== nrdE, Ribonucleoside-diphosphate reductase 2 subunit alpha in Escherichia coli ==

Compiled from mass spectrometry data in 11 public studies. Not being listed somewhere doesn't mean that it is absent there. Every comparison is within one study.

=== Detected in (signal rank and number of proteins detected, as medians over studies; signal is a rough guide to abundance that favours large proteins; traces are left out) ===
  cultured cells (Escherichia coli with Escherichia virus T7); no. 1300 of 2700 (1 study)
  SNU-C5 cells (Homo sapiens with Escherichia coli); no. 4500 of 9100 (1 study)

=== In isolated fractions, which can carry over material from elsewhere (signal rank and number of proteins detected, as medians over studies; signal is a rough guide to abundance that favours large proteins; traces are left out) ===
  cultured cells, protein aggregates; no. 450 of 2400 (1 study)
  culture medium (Escherichia phage lambda with Escherichia coli); no. 380 of 1500 (1 study)
  cultured cells, soluble fraction; no. 620 of 2100 (1 study)

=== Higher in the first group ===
  fur deletion vs wild type, anaerobic growth [uropathogenic Escherichia coli CFT073 cells grown in MOPS glucose minimal medium]: 250-fold (n=3)
  fur ryhB double deletion vs wild type, anaerobic growth [uropathogenic Escherichia coli CFT073 cells grown in MOPS glucose minimal medium]: 240-fold (n=3)
  fur ryhB double deletion vs wild type, aerobic growth [uropathogenic Escherichia coli CFT073 cells grown in MOPS glucose minimal medium]: 11-fold (n=3)
  aerobic vs anaerobic growth, wild type [uropathogenic Escherichia coli CFT073 cells grown in MOPS glucose minimal medium]: 110-fold (n=3); this study has 5 more such comparisons
  sdsR deletion vs wild type [Escherichia coli K-12 MG1655 cells grown in Gutnick minimal medium and nitrogen-starved for 24 h]: 3.1-fold (n=3)
  5x rnpA49 amplification vs rnpA49 parent, both at 40 C [Escherichia coli K-12 MG1655 cultures]: 2.3-fold (n=2)
  2,2'-dipyridyl (iron chelation) vs no chelator, in tusA deletion [Escherichia coli BW25113 cells grown anaerobically in LB with nitrate]: quantified only in ΔtusA + dipyridyl (n=3)
  EPEC-0 infection (2 h) vs uninfected [human SNU-C5 colorectal cancer cells]: 3.8-fold (n=2)
  EPEC-1 infection (2 h) vs uninfected [human SNU-C5 colorectal cancer cells]: 15-fold (n=2)
  EPEC-2 infection (2 h) vs uninfected [human SNU-C5 colorectal cancer cells]: 13-fold (n=2)
  EPEC-1 TirAA infection (2 h) vs uninfected [human SNU-C5 colorectal cancer cells]: 19-fold (n=2)

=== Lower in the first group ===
  editing-deficient IleRS vs wild-type IleRS, both with clpB deletion and valine added [Escherichia coli K-12 cells]: 21-fold (n=4)
  valine added vs no addition, editing-deficient IleRS with clpB deletion [Escherichia coli K-12 cells]: 12-fold (n=4)
  valine added vs no addition, editing-deficient IleRS [Escherichia coli K-12 cells]: 12-fold (n=4)
  norvaline added vs no addition, editing-deficient IleRS [Escherichia coli K-12 cells]: 24-fold (n=4)
  exponential phase vs lag phase [Escherichia coli K-12 DH5α cells grown in M9LB medium]: 1.3-fold (n=3)
  hfq deletion vs wild type [Escherichia coli K-12 MG1655 cells grown in Gutnick minimal medium and nitrogen-starved for 24 h]: 1.4-fold (n=3)
  glucose plus casamino acids vs glucose only, wild type [Escherichia coli BW25113 cells grown in M9 minimal medium]: 2.8-fold (n=3)
  glucose plus casamino acids vs glucose only, argR deletion [Escherichia coli BW25113 cells grown in M9 minimal medium]: quantified only in argR glucose (n=3)
  glucose plus casamino acids vs glucose only, strain LY177 [Escherichia coli cells grown in M9 minimal medium]: quantified only in LY177 glucose (n=3)
  Resc4 expression vs natural metC expression [soluble fraction of E. coli delta metC cells grown in minimal medium to stationary phase]: 2.9-fold (n=3)